UBC9 – SUMO-conjugating enzyme UBC9, Arabidopsis thaliana

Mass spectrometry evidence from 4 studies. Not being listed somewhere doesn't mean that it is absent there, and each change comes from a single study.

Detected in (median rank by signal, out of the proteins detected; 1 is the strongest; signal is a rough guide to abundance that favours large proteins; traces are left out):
- leaf: no. 1600 of 3500 (2 studies, 1600 to 1700)

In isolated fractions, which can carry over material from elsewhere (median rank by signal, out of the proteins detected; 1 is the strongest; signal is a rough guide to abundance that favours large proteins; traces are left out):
- shoot, thylakoids: no. 750 of 2600 (1 study)

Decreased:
- carbon starvation vs control with carbon, in Arabidopsis thaliana Col-0 plants: 1.6-fold (n=4)